Plasmodium falciparum PF3D7_1421200 (40S ribosomal protein S25)

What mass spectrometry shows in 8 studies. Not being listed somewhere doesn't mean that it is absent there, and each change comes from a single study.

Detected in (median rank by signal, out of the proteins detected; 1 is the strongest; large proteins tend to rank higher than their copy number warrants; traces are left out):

gametocytes  #43 of 4300 (1 study)
asexual blood stage (Plasmodium falciparum with Homo sapiens)  #99 of 5900 (1 study)
stage V gametocytes  #180 of 2300 (1 study)
cultured cells  #240 of 3500 (3 studies, 190 to 240)
cultured cells (Plasmodium falciparum with Homo sapiens)  #400 of 2500 (1 study)

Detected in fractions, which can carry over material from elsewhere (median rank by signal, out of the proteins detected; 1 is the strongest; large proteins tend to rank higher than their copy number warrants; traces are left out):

gametocytes, 45-60% sucrose fraction  #290 of 1700 (1 study)
gametocytes, 35-45% sucrose fraction  #300 of 1700 (1 study)
gametocytes, 25-35% sucrose fraction  #360 of 1600 (1 study)

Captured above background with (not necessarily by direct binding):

anti-GFP immunoprecipitates from soluble extracts of Plasmodium falciparum 3D7 late trophozoites and schizonts | GEXP15-HA-GFP IP vs parental strain IP | 4.6× (n=3)